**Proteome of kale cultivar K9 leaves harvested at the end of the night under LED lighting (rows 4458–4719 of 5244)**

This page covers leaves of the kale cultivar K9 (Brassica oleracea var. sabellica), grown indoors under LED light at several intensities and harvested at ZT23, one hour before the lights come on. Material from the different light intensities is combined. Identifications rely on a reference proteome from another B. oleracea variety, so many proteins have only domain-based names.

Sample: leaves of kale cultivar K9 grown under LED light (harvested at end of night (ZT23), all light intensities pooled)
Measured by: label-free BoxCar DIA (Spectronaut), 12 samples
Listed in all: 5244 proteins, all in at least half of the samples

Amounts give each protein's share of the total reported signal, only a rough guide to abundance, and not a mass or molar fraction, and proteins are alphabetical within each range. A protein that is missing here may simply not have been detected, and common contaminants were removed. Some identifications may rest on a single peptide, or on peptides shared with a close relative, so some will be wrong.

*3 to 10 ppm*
id	protein
11271773	Complex1_30kDa domain-containing protein
A0A0D2ZPF5	Light-regulated protein
A0A0D2ZQQ0	Isocitrate dehydrogenase
A0A0D2ZQT1	Cysteine protease inhibitor WSCP-like
A0A0D2ZRH2	CRM domain-containing protein
A0A0D2ZT06	UBC core domain-containing protein
A0A0D2ZTG3	Non-specific serine/threonine protein kinase
A0A0D2ZTL7	Uncharacterized protein
A0A0D2ZU24	Glycosyltransferase
A0A0D2ZU60	FKS1_dom1 domain-containing protein
A0A0D2ZZ40	Abhydrolase_3 domain-containing protein
A0A0D2ZZL9	Pentacotripeptide-repeat region of PRORP domain-containing protein
A0A0D3A119	Adenylyl-sulfate kinase
A0A0D3A125	Uncharacterized protein
A0A0D3A172	Amino-acid N-acetyltransferase
A0A0D3A1B3	P-type ATPase A domain-containing protein
A0A0D3A1T0	MFS domain-containing protein
A0A0D3A1T6	PlsC domain-containing protein
A0A0D3A201	non-specific serine/threonine protein kinase
A0A0D3A277	Lactamase_B domain-containing protein
A0A0D3A2F6	Uncharacterized protein
A0A0D3A2R2	Tudor domain-containing protein
A0A0D3A3B9	WD_REPEATS_REGION domain-containing protein
A0A0D3A3P1	Uncharacterized protein
A0A0D3A4L0	TAFII28 domain-containing protein
A0A0D3A556	USP domain-containing protein
A0A0D3A5P0	non-specific serine/threonine protein kinase
A0A0D3A833	Sinigrinase
A0A0D3A8L2	Rhodanese domain-containing protein
A0A0D3A9G1	Probable 6-phosphogluconolactonase
A0A0D3AA25	Phosphoglycerate mutase family protein
A0A0D3AA47	S5 DRBM domain-containing protein
A0A0D3AA87	RNA helicase
A0A0D3ABT2	NYN domain-containing protein
A0A0D3ADK5	UDP-glucose 4,6-dehydratase
A0A0D3AHS5	3-ketoacyl-CoA synthase
A0A0D3AI32	Fe2OG dioxygenase domain-containing protein
A0A0D3AI47	Disease resistance R13L4/SHOC-2-like LRR domain-containing protein
A0A0D3AI61	Ribonucloprotein
A0A0D3AIS0	1,3-beta-glucan synthase
A0A0D3AJK8	NADH-cytochrome b5 reductase
A0A0D3AJP9	ADP-ribosyl cyclase/cyclic ADP-ribose hydrolase
A0A0D3AJR7	Lipase_GDSL domain-containing protein
A0A0D3AJT6	Peptidase A1 domain-containing protein
A0A0D3AJZ7	Protein phosphatase 1 regulatory subunit 7
A0A0D3AK30	Abhydrolase_2 domain-containing protein
A0A0D3AK62	Peptidase_S9 domain-containing protein
A0A0D3AKK5	Glyco_trans_2-like domain-containing protein
A0A0D3AKN4	HMA domain-containing protein
A0A0D3AKY8	J domain-containing protein
A0A0D3AM67	RNA helicase
A0A0D3AMQ0	Rab-GAP TBC domain-containing protein
A0A0D3AMS4	SLH domain-containing protein
A0A0D3AR39	Eukaryotic translation initiation factor 5B
A0A0D3ASA7	Importin subunit alpha
A0A0D3AST0	PMEI domain-containing protein
A0A0D3ATS6	Actin-related protein 9
A0A0D3AVP6	Uncharacterized protein
A0A0D3AWD9	Protein kinase domain-containing protein
A0A0D3AYJ7	Fe2OG dioxygenase domain-containing protein
A0A0D3B0E0	Pectinesterase
A0A0D3B140	Uncharacterized protein
A0A0D3B152	Pescadillo homolog
A0A0D3B1U1	EF-hand domain-containing protein
A0A0D3B211	AAA domain-containing protein
A0A0D3B255	Sucrose synthase
A0A0D3B281	TPR_REGION domain-containing protein
A0A0D3B2D1	Histone H2B
A0A0D3B2F6	Protein transport protein Sec61 subunit beta
A0A0D3B2V3	ABC transporter B family member 25, mitochondrial
A0A0D3B301	MHD domain-containing protein
A0A0D3B303	Uncharacterized protein
A0A0D3B3J7	START domain-containing protein
A0A0D3B3X1	C2H2-type domain-containing protein
A0A0D3B3Z8	Branchpoint-bridging protein
A0A0D3B4K0	Cytochrome b5 heme-binding domain-containing protein
A0A0D3B530	Sucrose-phosphate phosphatase
A0A0D3B632	BZIP domain-containing protein
A0A0D3B6Y9	BTB domain-containing protein
A0A0D3B766	PH domain-containing protein
A0A0D3B7A1	Beta-galactosidase
A0A0D3B7Q6	DUF4110 domain-containing protein
A0A0D3B7V0	Alkaline/neutral invertase
A0A0D3B8D1	Aamy domain-containing protein
A0A0D3B952	RNA helicase
A0A0D3B9R5	Methyltransferase type 12 domain-containing protein
A0A0D3BAB6	Uncharacterized protein
A0A0D3BBE0	DJ-1/PfpI domain-containing protein
A0A0D3BBI8	RanBP2-type domain-containing protein
A0A0D3BC19	Ras-related protein Rab7
A0A0D3BDA2	Rhodanese domain-containing protein
A0A0D3BDI7	Charged multivesicular body protein 2a
A0A0D3BEJ1	Pentacotripeptide-repeat region of PRORP domain-containing protein
A0A0D3BF44	K Homology domain-containing protein
A0A0D3BF52	NPH3 domain-containing protein
A0A0D3BF94	DNA polymerase
A0A0D3BFB6	Beta-galactosidase
A0A0D3BG02	Ribonuclease
A0A0D3BH07	ULP_PROTEASE domain-containing protein
A0A0D3BH76	indole-3-acetaldehyde oxidase
A0A0D3BI49	Phosphatase PP2A regulatory subunit A/Splicing factor 3B subunit 1-like HEAT repeat domain-containing protein
A0A0D3BII9	NTF2 domain-containing protein
A0A0D3BJ95	Eukaryotic translation initiation factor 4B3
A0A0D3BML0	Signal peptidase I
A0A0D3BP13	UBA domain-containing protein
A0A0D3BPM2	WD_REPEATS_REGION domain-containing protein
A0A0D3BQA4	Autophagy-related protein 27
A0A0D3BQU0	Non-green plastid inner envelope membrane protein
A0A0D3BQW6	VHS domain-containing protein
A0A0D3BQZ7	Vacuolar cation/proton exchanger
A0A0D3BRS9	TsaD domain-containing protein
A0A0D3BS54	Transmembrane protein
A0A0D3BSK2	acetyl-CoA C-acyltransferase
A0A0D3BSR4	WIT1/2 N-terminal helical bundle domain-containing protein
A0A0D3BTT8	RNA_pol_L_2 domain-containing protein
A0A0D3BUI4	ethanolamine kinase
A0A0D3BUK5	Uncharacterized protein
A0A0D3BX20	Calmodulin-binding family protein
A0A0D3BXE9	Aquaporin SIP2-1
A0A0D3BXN0	Amidohydro_3 domain-containing protein
A0A0D3BY35	Beta-galactosidase
A0A0D3BZ53	Uncharacterized protein
A0A0D3C0M8	Uncharacterized protein
A0A0D3C0Y1	FAM50A/XAP5 C-terminal domain-containing protein
A0A0D3C203	MIR domain-containing protein
A0A0D3C257	3'-5' exonuclease domain-containing protein
A0A0D3C2Q0	Osmotin-like protein
A0A0D3C385	DNA-directed RNA polymerase
A0A0D3C398	CN hydrolase domain-containing protein
A0A0D3C3S7	Beta-galactosidase
A0A0D3C3Z0	AT-hook motif nuclear-localized protein
A0A0D3C4E8	Carboxypeptidase
A0A0D3C4K5	1,4-alpha-glucan branching enzyme
A0A0D3C4M9	S-adenosylmethionine synthase
A0A0D3C5R6	DNA polymerase delta small subunit
A0A0D3C6Z9	Non-specific serine/threonine protein kinase
A0A0D3C7R5	EXPERA domain-containing protein
A0A0D3C7T9	Photosystem II D1 processing protein PSB27-H2, chloroplastic
A0A0D3C7U9	Uncharacterized protein
A0A0D3C8S1	Epimerase domain-containing protein
A0A0D3C9M1	RING-type domain-containing protein
A0A0D3CA26	Protein HGH1 homolog
A0A0D3CA81	Alpha-ketoglutarate-dependent dioxygenase AlkB-like domain-containing protein
A0A0D3CAM6	Mitochondrial glycoprotein family protein
A0A0D3CB52	Protein kinase domain-containing protein
A0A0D3CB53	S5A_REDUCTASE domain-containing protein
A0A0D3CBF3	VWFA domain-containing protein
A0A0D3CBZ2	DUF547 domain-containing protein
A0A0D3CC57	NAD(+) kinase
A0A0D3CC79	LysM domain-containing protein
A0A0D3CCE3	Trm112p-like protein
A0A0D3CE88	Malectin_like domain-containing protein
A0A0D3CEJ2	Uncharacterized protein
A0A0D3CF47	5'-phosphoribosylglycinamide transformylase
A0A0D3CGK6	SET domain-containing protein
A0A0D3CGY0	SWIB domain-containing protein
A0A0D3CH96	Protein TIME FOR COFFEE
A0A0D3CHA2	Endoplasmic reticulum vesicle transporter C-terminal domain-containing protein
A0A0D3CHI0	Protein kinase domain-containing protein
A0A0D3CI55	Cytochrome P450
A0A0D3CJ33	SPARK domain-containing protein
A0A0D3CLU0	Uncharacterized protein
A0A0D3CMX6	Adenylyl-sulfate kinase
A0A0D3CNB0	Aminopeptidase
A0A0D3CNE6	CRM domain-containing protein
A0A0D3CNQ5	Uncharacterized protein
A0A0D3CP29	YTH domain-containing protein
A0A0D3CPX8	Uncharacterized protein
A0A0D3CRP6	O-fucosyltransferase family protein
A0A0D3CRR3	14_3_3 domain-containing protein
A0A0D3CRX9	AB hydrolase-1 domain-containing protein
A0A0D3CSH3	Amine oxidase domain-containing protein
A0A0D3CST4	Sucrose synthase
A0A0D3CTT0	RING-type domain-containing protein
A0A0D3CV96	Peptidase A1 domain-containing protein
A0A0D3CVC6	EB_dh domain-containing protein
A0A0D3CVC8	CP12 domain-containing protein
A0A0D3CVI7	J domain-containing protein
A0A0D3CVK6	MPN domain-containing protein
A0A0D3CVT3	3-deoxy-8-phosphooctulonate synthase
A0A0D3CVU6	Sulfurtransferase
A0A0D3CYH7	Protein PLASTID MOVEMENT IMPAIRED 2
A0A0D3CYT3	FBA_1 domain-containing protein
A0A0D3CZA9	Glutamine amidotransferase type-1 domain-containing protein
A0A0D3CZY8	PORR domain-containing protein
A0A0D3D0U9	NmrA domain-containing protein
A0A0D3D122	MaoC-like domain-containing protein
A0A0D3D1F6	W2 domain-containing protein
A0A0D3D1J5	RRM domain-containing protein
A0A0D3D215	Uncharacterized protein
A0A0D3D391	Uncharacterized protein
A0A0D3D3P5	Uncharacterized protein
A0A0D3D3Q7	Amidophosphoribosyltransferase
A0A0D3D4G4	Vacuolar protein sorting-associated protein 11 homolog
A0A0D3D6F1	Ubiquitin-fold modifier-conjugating enzyme 1
A0A0D3D7R9	RING-type E3 ubiquitin transferase
A0A0D3D7V2	Expansin
A0A0D3D7Z9	Uncharacterized protein
A0A0D3D877	tRNA-dihydrouridine(16/17) synthase [NAD(P)(+)]
A0A0D3D8C0	Ribosomal_TL5_C domain-containing protein
A0A0D3D8I0	Uncharacterized protein
A0A0D3D8R7	Uncharacterized protein
A0A0D3D8X0	Tubulin beta chain
A0A0D3D941	DNA-directed RNA polymerase subunit beta
A0A0D3DAD1	F-box domain-containing protein
A0A0D3DBK8	KIX_2 domain-containing protein
A0A0D3DBN8	L51_S25_CI-B8 domain-containing protein
A0A0D3DC85	J domain-containing protein
A0A0D3DD32	Probable 6-phosphogluconolactonase
A0A0D3DD44	Sec39 domain-containing protein
A0A0D3DDW9	Thioredoxin
A0A0D3DE84	Pyruvate, phosphate dikinase
A0A0D3DHN3	SWIB domain-containing protein
A0A0D3DIB9	Cytochrome P450
A0A0D3DIC1	TPR_REGION domain-containing protein
A0A0D3DII9	Alpha-1,3-mannosyl-glycoprotein 2-beta-N-acetylglucosaminyltransferase
A0A0D3DIZ3	Peroxidase
A0A0D3DJ96	Uncharacterized protein
A0A0D3DK61	Protein DCL, chloroplastic
A0A0D3DLR3	MFS domain-containing protein
A0A0D3DP41	MORF/ORRM1/DAG-like MORF domain-containing protein
A0A0D3DP76	Seryl-tRNA synthetase
A0A0D3DQD6	Glycosyltransferase
A0A0D3DR08	Uncharacterized protein
A0A0D3DS87	G-patch domain-containing protein
A0A0D3DSJ8	AB hydrolase-1 domain-containing protein
A0A0D3DSL4	Uncharacterized protein
A0A0D3DSZ4	Diphosphomevalonate decarboxylase
A0A0D3DTW6	Protein FATTY ACID EXPORT 1, chloroplastic
A0A0D3DUK6	Plasma membrane ATPase
A0A0D3DUU9	Chlorophyll a-b binding protein, chloroplastic
A0A0D3DVN5	F-box domain-containing protein
A0A0D3DWM3	J domain-containing protein
A0A0D3DWR4	Serine/threonine-protein phosphatase 2A 55 kDa regulatory subunit B
A0A0D3DX19	Intu_longin_1 domain-containing protein
A0A0D3DXK9	Protein SDA1
A0A0D3DXQ9	Uncharacterized protein
A0A0D3DZI2	Uncharacterized protein
A0A0D3E0C8	Cytochrome P450
A0A0D3E127	Stress regulated protein
A0A0D3E136	Mitochondrial Rho GTPase
A0A0D3E1R0	PKS_ER domain-containing protein
A0A0D3E311	DUF1640 domain-containing protein
A0A0D3E326	WD_REPEATS_REGION domain-containing protein
A0A0D3E3R2	Beta-fructofuranosidase
A0A0D3E449	AMP-binding domain-containing protein
A0A0D3E4T7	Uncharacterized protein
A0A0D3E5F1	Aldo_ket_red domain-containing protein
A0A0D3E7X8	Dihydrolipoamide acetyltransferase component of pyruvate dehydrogenase complex
A0A0D3E801	Ferredoxin--NADP reductase, chloroplastic
A0A0D3E864	RCK N-terminal domain-containing protein
A0A0D3E8L4	CN hydrolase domain-containing protein
A0A0D3E9J5	FAD-binding FR-type domain-containing protein
A0A0D3EA25	Uncharacterized protein
A0A0D3ECV6	Exocyst subunit Exo70 family protein
A0A0D3EDW2	TPT domain-containing protein
A0A0D3EEZ6	Low-density receptor-like protein
A0A0D3EF31	RRM domain-containing protein
A0A0D3EG27	Cytokinin riboside 5'-monophosphate phosphoribohydrolase
A0A0D3EG96	Homeobox domain-containing protein
A0A0D3EH00	Heparanase-like protein 1
A0A0D3EI42	RAB6-interacting golgin